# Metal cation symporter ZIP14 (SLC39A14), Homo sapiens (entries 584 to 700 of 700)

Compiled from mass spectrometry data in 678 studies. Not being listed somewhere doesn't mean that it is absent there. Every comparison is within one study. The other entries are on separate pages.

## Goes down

- human LUHMES cells differentiated towards neurons in culture | day 15 of differentiation vs day 0, wild type | 4.5-fold (n=3)
- membrane proteins from human lung adenocarcinoma cell lines | CL1-5 cell line vs CL1-0 cell line | 3.9-fold (n=3)
- human MDA-MB-231 breast cancer cells | CD44 siRNA knockdown vs control | 1.6-fold (n=3)
- human MHH-ES-1 Ewing sarcoma cells with doxycycline-inducible EWSR1-FLI1 shRNA | doxycycline-induced EWSR1-FLI1 knockdown vs untreated | 2.4-fold (n=3)
- human MO3.13 oligodendroglial cell line | PMA (96 h) vs untreated | 1.6-fold (n=3)
- human MOLM-14 acute myeloid leukemia cells | 100 nM crenolanib vs DMSO control | 1.6-fold (n=3)
- extracellular vesicles secreted by human MOLM-14 acute myeloid leukemia cells | 100 nM crenolanib vs DMSO control | 2-fold (n=3)
- extracellular vesicles secreted by human MOLM-14 acute myeloid leukemia cells | 10 nM crenolanib plus 50 nM HPI-1 vs DMSO control | 1.8-fold (n=3)
- primary human myotubes differentiated in culture from skeletal muscle myoblasts in serum-free medium | day 10 vs day 1 of differentiation, without IGF1 | 2.6-fold (n=4)
- human NCI-H660 cells | compound T (48 h) vs DMSO | 1.7-fold (n=3)
- 3D neural stem cell spheroids derived from human SBAD2 iPSCs by neural induction vs human SBAD2 induced pluripotent stem cells | day 21 neural stem cells vs day 0 iPSCs | quantified only in hiPSC D0 (n=5)
- formalin-fixed paraffin-embedded pancreas tissue from people | acinar cell carcinoma vs normal | 2.6-fold (n=9)
- formalin-fixed paraffin-embedded pancreas tissue from people | pancreatoblastoma vs normal | 3.2-fold (n=9)
- human PC3 cells | compound T (48 h) vs DMSO | 1.7-fold (n=3)
- human RC-K8 lymphoma cell clones | ZNF217 knockout vs wild type | 2.5-fold (n=4)
- human RD-ES Ewing sarcoma cells with doxycycline-inducible EWSR1-FLI1 shRNA | doxycycline-induced EWSR1-FLI1 knockdown vs untreated | 2.6-fold (n=3)
- human ReNcell neural stem cells differentiated into neurons | day 3 vs day 0 of neuronal induction, 2D culture | 2.1-fold (n=2)
- human ReNcell neural stem cells differentiated into neurons | day 8 vs day 0 of neuronal induction, 2D culture | 2.2-fold (n=2)
- human ReNcell neural stem cells differentiated into neurons | day 18 vs day 0 of neuronal induction, 2D culture | 2.2-fold (n=2)
- human SEM B-cell acute lymphoblastic leukemia cells carrying an auxin-inducible degron on CTCF | CTCF degradation by IAA (48 h) vs untreated | 1.6-fold (n=3)
- in vitro differentiated human SGBS adipocytes | 10 µM TBBPS vs DMSO (4 days) | 1.5-fold (n=4)
- human SH-SY5Y neuroblastoma cells | differentiated vs undifferentiated, wild type | 2-fold (n=3)
- human SH-SY5Y neuroblastoma cells | retinoic acid then retinoic acid plus TPA in 10% FBS for 6 days vs undifferentiated | 8.1-fold (n=3)
- human SH-SY5Y neuroblastoma cells | retinoic acid in 3% FBS for 6 days vs undifferentiated | 2.4-fold (n=3)
- human SH-SY5Y neuroblastoma cells | retinoic acid then retinoic acid plus TPA in 3% FBS for 6 days vs undifferentiated | 5.9-fold (n=3)
- human SK-ES-1 Ewing sarcoma cells with doxycycline-inducible EWSR1-FLI1 shRNA | doxycycline-induced EWSR1-FLI1 knockdown vs untreated | 1.9-fold (n=3)
- human SK-HEP-1 hepatocellular carcinoma cells | 3D culture vs 2D culture | 1.6-fold (n=4)
- human SUM159 breast cancer cells | MZ1-resistant vs parental | 2.7-fold (n=4)
- human SW1222 colorectal cancer cells | hypoxia vs normoxia, both at pH 6.4 | 1.9-fold (n=3)
- undifferentiated human THP-1 monocytic cells | 20 nm ammonium gold nanoparticles (15 µg/mL, 24 h) vs untreated | 1.5-fold (n=3)
- PMA-differentiated human THP-1 macrophages | MVA infection (12 h) vs mock-infected (12 h) | 2.2-fold (n=2)
- PMA-differentiated human THP-1 macrophages | MVA infection with cytosine arabinoside (12 h) vs mock-infected (12 h) | 2.1-fold (n=2)
- human naive pluripotent stem cells differentiated in 2D culture toward trophectoderm | 2% DMSO vs N2B27 medium without DMSO | 2-fold
- human U1 promonocytic cells latently infected with HIV-1 | prostratin vs untreated | 2.3-fold (n=3)
- human U1 promonocytic cells latently infected with HIV-1 | DON vs untreated | 1.3-fold (n=3)
- human U1 promonocytic cells latently infected with HIV-1 | DON plus prostratin vs untreated | 2-fold (n=3)
- human U251 glioblastoma cells | 1 µM L41 (72 h) vs untreated | 1.7-fold (n=3)
- human U251 glioblastoma cells | 10 µM L41 (72 h) vs untreated | 2.2-fold (n=3)
- human U937 promonocytic cells | prostratin vs untreated | 1.6-fold (n=3)
- human U937 promonocytic cells | DON plus prostratin vs untreated | 1.5-fold (n=3)
- human WI-38 fibroblast cells | aging vs control | 2-fold

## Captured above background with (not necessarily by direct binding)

- anti-FLAG pull-downs from human 293FT cells | FLAG-SPSB1 pull-down vs empty vector pull-down | 5.8-fold (n=4)
- anti-HA pull-downs from human A549 cells constitutively expressing HA-tagged proteins | HA-calnexin pull-down vs HA tag alone, mock-infected | quantified only in CNX mock (n=4)
- anti-HA pull-downs from human A549 cells expressing HA-tagged viral proteins | HA-SARS-CoV-2 NSP6 pull-down vs control pull-down | quantified only in SARS2 NSP6 (n=4)
- anti-V5 pull-downs from human A549 cells expressing doxycycline-induced V5-tagged proteins | V5-FFAR2 pull-down vs V5-EGFP pull-down, both after IFNα | quantified only in FFAR2 IFN (n=3)
- PhastID proximity-labeling streptavidin pull-downs from human A549 cells | wild-type KRAS PhastID pull-down vs no-bait control | quantified only in KRAS WT bait (n=3)
- PhastID proximity-labeling streptavidin pull-downs from human A549 cells | KRAS G12C PhastID pull-down vs no-bait control | quantified only in KRAS G12C bait (n=3)
- PhastID proximity-labeling streptavidin pull-downs from human A549 cells | KRAS G12D PhastID pull-down vs no-bait control | quantified only in KRAS G12D bait (n=3)
- PhastID proximity-labeling streptavidin pull-downs from human A549 cells | KRAS G12V PhastID pull-down vs no-bait control | quantified only in KRAS G12V bait (n=3)
- streptavidin pull-downs of biotinylated proteins from CD9-knockout human A549 lung epithelial cells | CD9-TurboID vs cytosolic TurboID, 30 min biotin | quantified only in CD9 uninfected 30 min (n=3)
- streptavidin pull-downs of biotinylated proteins from CD9-knockout human A549 lung epithelial cells | CD9-TurboID vs cytosolic TurboID, 60 min biotin | quantified only in CD9 uninfected 60 min (n=3)
- streptavidin pull-downs of biotinylated proteins from CD9-knockout human A549 lung epithelial cells | CD9-TurboID vs cytosolic TurboID, 240 min biotin | quantified only in CD9 uninfected 240 min (n=3)
- surface-biotinylated proteins from immortalized human astrocyte cell line | biotin-labelled surface pull-down vs no-biotin control | quantified only in Astro biotin (n=3)
- streptavidin pull-downs of surface proximity-biotinylated proteins from human BLM melanoma cells | anti-PD-L1 proximity biotinylation pull-down vs IgG1 isotype control | 3.1-fold (n=3)
- streptavidin pull-downs from human cells expressing MyrPalm-BirA* | biotin vs no biotin in MyrPalm-BirA* cells | quantified only in MyrPalm plus biotin (n=4)
- streptavidin pull-downs from human cells expressing MyrPalm-BirA* vs streptavidin pull-downs from human cells expressing BirA* | MyrPalm-BirA* with biotin vs non-targeted BirA* | quantified only in MyrPalm plus biotin (n=3)
- streptavidin pull-downs from sucrose-gradient fractions of human cells expressing MyrPalm-BirA* | biotin vs no biotin in MyrPalm-BirA* cells | quantified only in MyrPalm plus biotin (n=3)
- streptavidin pull-downs from sucrose-gradient fractions of human cells expressing MyrPalm-BirA* vs streptavidin pull-downs from sucrose-gradient fractions of human cells expressing BirA* | MyrPalm-BirA* with biotin vs non-targeted BirA* | quantified only in MyrPalm plus biotin (n=2)
- antibody pull-downs from live cultured human cells | 2E7 antibody pull-down vs control IgG pull-down, both with in situ crosslinking | quantified only in 2E7 crosslinked (n=2)
- anti-FLAG pull-downs from human HaCaT keratinocytes expressing FLAG-tagged dengue virus envelope protein | wild-type envelope pull-down vs control pull-down | 4.6-fold (n=3)
- anti-FLAG pull-downs from human HaCaT keratinocytes expressing FLAG-tagged dengue virus envelope protein | E273T envelope pull-down vs control pull-down | 9.2-fold (n=3)
- BirA*-FLAG bait BioID streptavidin pull-downs from human Flp-In T-REx 293 cells | Kir2.1 wild-type BioID vs transmembrane control BioID | 15-fold (n=3)
- BirA*-FLAG bait BioID streptavidin pull-downs from human Flp-In T-REx 293 cells | Kir2.1 Δ314-315 mutant BioID vs transmembrane control BioID | 3.7-fold (n=3)
- streptavidin pull-downs of biotinylated proteins from human HEK293 cells | APEX2-CFTR WT pull-down vs non-transfected cells | quantified only in APEX2-CFTR WT (n=3)
- streptavidin pull-downs of biotinylated proteins from human HEK293 cells | TurboID-CFTR WT pull-down vs non-transfected cells | quantified only in TurboID-CFTR WT (n=4)
- Strep-Tactin pull-downs from human HEK293 Jump-In cells expressing Strep-HA tagged bait | SLC6A8 wild-type pull-down vs GFP alone | quantified only in SLC6A8 WT (n=2)
- streptavidin pull-downs of miniTurbo proximity labelling in human Flp-In T-REx 293 cells | LYN-miniTurbo pull-down vs GFP-miniTurbo, both DMSO | 5.4-fold (n=3)
- GFP-Trap pull-downs from human HEK293 cells overexpressing EGFP-tagged constructs | EGFP-MAST1 truncation mast27 pull-down vs EGFP alone | 17-fold (n=3)
- GFP-Trap pull-downs from human HEK293 cells overexpressing EGFP-tagged constructs | EGFP-MAST1 truncation mast116 pull-down vs EGFP alone | 19-fold (n=3)
- GFP-Trap pull-downs from human HEK293 cells overexpressing EGFP-tagged constructs | EGFP-MAST1 truncation mast168 pull-down vs EGFP alone | 20-fold (n=3)
- cell surface of human 293T cells | biotinylated glycoproteins vs non-biotinylated background, parental cells | 170-fold (n=4)
- cell surface of human 293T cells | biotinylated glycoproteins vs non-biotinylated background, TECPR2 mutant cells | 270-fold (n=4)
- GFP-Trap pull-downs from human HEK293T cells transiently expressing split-Venus constructs | ARL6IP1 homodimer (V1-ARL6IP1/V2-ARL6IP1) pull-down vs Venus control | quantified only in ARL6IP1 homodimer (n=3)
- GFP-Trap pull-downs from human HEK293T cells transiently expressing split-Venus constructs | ARL6IP1-FAM134B heterodimer (V1-ARL6IP1/V2-FAM134B) pull-down vs Venus control | quantified only in Heterodimer (n=3)
- anti-GFP pull-downs from human HEK293T cells transiently expressing split-Venus fragments | FAM134C homodimer pull-down vs Venus fragments alone | quantified only in FAM134C homodimer (n=3)
- anti-GFP BiCAP pull-downs from human HEK293T cells co-expressing V1 and V2 constructs | FAM134B BiCAP pull-down vs control vector pull-down | quantified only in FAM134B (n=3)
- anti-GFP BiCAP pull-downs from human HEK293T cells co-expressing V1 and V2 constructs | FAM134B BiCAP pull-down vs control vector pull-down, both with Torin 1 | quantified only in FAM134B Torin (n=3)
- Virotrap particle anti-FLAG pull-downs from human HEK293T cells | UBXN6 full-length pull-down vs eDHFR control | quantified only in UBXN6 full-length (n=3)
- Virotrap particle anti-FLAG pull-downs from human HEK293T cells | PXN full-length pull-down vs eDHFR control | 3.5-fold (n=3)
- Virotrap particle anti-FLAG pull-downs from human HEK293T cells | PXN N-terminal proteoform pull-down vs eDHFR control | 3.1-fold (n=3)
- pull-downs of SFB-tagged proteins from human HEK293T cells | SFB-FAM134B pull-down vs SFB-empty pull-down, both with non-targeting siRNA | quantified only in FAM134B NT (n=3)
- anti-FLAG pull-downs from human HEK293T cells co-expressing PLD3 and FICD | PLD3-FLAG pull-down vs untagged PLD3 control | quantified only in PLD3-FLAG bait (n=3)
- streptavidin pull-downs from ER membrane fractions of human HEK293T cells treated with oleic acid | TurboID-TMEM120A vs TurboID-NES | 5.6-fold (n=3)
- anti-FLAG pull-downs from human Huh7 cells expressing FLAG-tagged dengue virus envelope protein | wild-type envelope pull-down vs control pull-down | 20-fold (n=3)
- anti-FLAG pull-downs from human Huh7 cells expressing FLAG-tagged dengue virus envelope protein | E273T envelope pull-down vs control pull-down | 31-fold (n=3)
- streptavidin pull-downs of miniTurbo proximity labelling in human KBM7 cells | APH1A-miniTurbo pull-down vs GFP-miniTurbo, both DMSO | 2.3-fold (n=3)
- streptavidin pull-downs from a human pancreatic cell line (KP4, Suit-2 or h6c7) expressing BirA* constructs | BirA*-KRasG12V pull-down vs BirA* alone, cells on plastic dishes | 4.1-fold (n=3)
- NeutrAvidin pull-downs from polarized human T84 cell monolayers on transwell inserts | basolateral biotinylated pull-down vs non-biotinylated background | 4.9-fold (n=4)
- anti-GFP pull-downs from human U2OS cells | GFP-FAM134B pull-down vs GFP alone | quantified only in FAM134B DMSO (n=3)
- surface-biotinylated proteins from human U-87 MG glioblastoma cells | biotin-labelled surface pull-down vs no-biotin control | quantified only in U87 biotin (n=3)
- streptavidin pull-downs from human U87MG glioma cells | surface-biotinylated capture vs control capture, hypoxia | 120-fold (n=3)
- streptavidin pull-downs from human U87MG glioma cells | endocytosed biotinylated capture vs control capture, hypoxia | 86-fold (n=3)

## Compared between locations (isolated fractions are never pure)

- Homo sapiens A549 cells | late vs early endosomes, infected without amphotericin B | 1.7-fold lower (n=3)
- Homo sapiens cardiac progenitor cells extracellular vesicles | P1 subpopulation vs unfractionated bulk sEVs | 2.4-fold higher (n=4)
- small extracellular vesicles from human cardiac progenitor cell cultures, SEC-separated | P1 vs P2 subpopulation | 1.9-fold higher (n=4)
- Homo sapiens | fibroblasts vs iPSCs | 1.6-fold lower (n=3)
- Homo sapiens HBMEC/ciB cells | plasma membrane vs crude membrane in HBMEC/ciB cells | 1.7-fold higher (n=3)
- Homo sapiens hCMEC/D3 cells | plasma membrane vs crude membrane in hCMEC/D3 cells | 1.6-fold higher (n=3)
- human HEK293T cells expressing cleavable epitope-tagged REEP5 | microsomes vs cell lysate | 2.2-fold higher (n=3)
- human HEK293T cells expressing cleavable epitope-tagged SEC61b | microsomes vs cell lysate | 1.6-fold higher (n=3)
- Homo sapiens | hepatic stellate cells vs hepatocytes | 5-fold lower (n=3)
- Homo sapiens | HepG2 cells vs PH5CH hepatocytes | 3.5-fold higher (n=3)
- Homo sapiens | HLE cells vs PH5CH hepatocytes | 2.2-fold higher (n=3)
- Homo sapiens | HT-29 cells vs iPSCs | 6.8-fold lower (n=3)
- Homo sapiens | Huh-7 Lunet hepatoma cells vs HEK293 cells | quantified only in Huh-7 Lunet (n=4)
- Homo sapiens | HUVECs vs iPSCs | 12-fold lower (n=3)
- Homo sapiens | hiPS cells vs HEK293 cells, both carrying inducible KRAB-dCas9 | 3.6-fold higher (n=3)
- Homo sapiens | liver sinusoidal endothelial cells vs hepatocytes | 33-fold lower (n=3)
- extracellular vesicles from human MDA-MB-231 breast cancer cells | MoVes vs small EVs | 1.5-fold higher (n=3)
- human neural stem cells | nucleus vs whole cell input | 1.7-fold higher (n=4)
- human neural stem cells | nucleus vs cytosol | 2.4-fold higher (n=4)
- Homo sapiens | islets vs exocrine tissue, non-pregnant | 1.5-fold lower (n=6)
- human SW480 colorectal cancer cells | large extracellular vesicles vs cell lysate | quantified only in SW480 lEV (n=3)
- human SW620 colorectal cancer cells | small extracellular vesicles vs cell lysate | quantified only in SW620 sEV (n=3)
- Homo sapiens trophectoderm stem cells | extracellular vesicles vs whole cell lysate | quantified only in EVs (n=6)

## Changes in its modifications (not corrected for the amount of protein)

- S311 phosphorylation (Q15043): human BT-474 cells | 10% serum (10 min) vs untreated | 1.7-fold lower (n=4)
- S311 phosphorylation (Q15043): human cardiac myocytes (HCM) in culture | 10% serum (10 min) vs untreated | 2.3-fold lower (n=4)